**Mus musculus Cntn6 – Contactin-6**

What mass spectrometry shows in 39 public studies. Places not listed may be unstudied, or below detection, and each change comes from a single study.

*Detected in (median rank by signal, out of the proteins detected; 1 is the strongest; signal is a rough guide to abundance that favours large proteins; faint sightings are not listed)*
- stomach	rank 1100 of 7100 (1 study)
- small intestine	rank 1000 of 5200 (1 study)
- cerebrospinal fluid	rank 680 of 1800 (5 studies, 380 to 880)
- subcutaneous white adipose tissue	rank 2000 of 6100 (1 study)
- blood plasma	rank 1300 of 2400 (1 study)
- forearm bone	rank 2400 of 6400 (1 study)
- brain	rank 2700 of 7400 (11 studies, middle half 1400 to 4200)
- gonadal adipose tissue	rank 2600 of 6400 (1 study)
- cerebral cortex	rank 2800 of 6800 (4 studies, 2400 to 4300)
- pelvis	rank 2800 of 6100 (1 study)
- femur	rank 2900 of 6200 (1 study)
- hippocampus	rank 3300 of 7700 (3 studies, 2300 to 3700)
- kidney	rank 3800 of 9200 (2 studies, 1500 to 6000)
- cortex	rank 3200 of 6700 (1 study)
- striatum	rank 3800 of 8300 (2 studies, 3700 to 3900)
- calvaria	rank 2900 of 4600 (1 study)
- liver	rank 4000 of 8000 (2 studies, 2000 to 6100)
- cerebellum	rank 3700 of 6000 (3 studies, 3400 to 4200)
- primary neurons	rank 4700 of 9200 (1 study)
- prefrontal cortex	rank 3700 of 5700 (2 studies, 3100 to 4400)
- hypothalamus	rank 4300 of 7100 (3 studies, 3800 to 4600)
- bone marrow	rank 4100 of 6200 (1 study)
- thalamus	rank 4900 of 8800 (1 study)

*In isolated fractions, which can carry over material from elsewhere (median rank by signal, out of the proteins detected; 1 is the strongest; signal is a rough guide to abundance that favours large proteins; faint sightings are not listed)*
- cerebral cortex, synaptosomes	rank 2200 of 8100 (1 study)
- cerebral cortex, synaptoneurosomes	rank 2300 of 8600 (1 study)

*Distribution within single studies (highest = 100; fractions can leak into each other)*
- cerebral cortex 100, cerebellum 73, hippocampus 42
- small intestine 100, lung 94, brain 88, stomach 83, down to bone marrow 15

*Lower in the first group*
- brain of C57BL/6J mice; 4 weeks vs 1 week of age: 1.6x (n=9)
- cerebrospinal fluid of mice; A30P alpha-synuclein transgenic vs wild type, at 18 months of age: 1.5x (n=6)

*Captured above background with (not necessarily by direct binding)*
- biotin-labeled proteins enriched from mouse cerebellum after in vivo photo-proximity labeling with GRID2 nanobody Nb381-DBF and labeling reagent 2; light irradiation (100 mA) vs no light: quantified only in light 100 mA (n=2)
- biotin-labeled proteins enriched from mouse cerebellum after in vivo photo-proximity labeling with GRID2 nanobody Nb381-DBF and labeling reagent 3 (Hyd-PEG4-dBt); light irradiation (100 mA) vs no light: 2.7x (n=2)

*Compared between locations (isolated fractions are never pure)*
- Mus musculus; brain capillary fraction vs whole brain lysate: 4.4x lower (n=4)
- Mus musculus; kidney vs brain: 1.7x lower (n=2)
- Mus musculus; liver vs brain: 1.7x lower (n=2)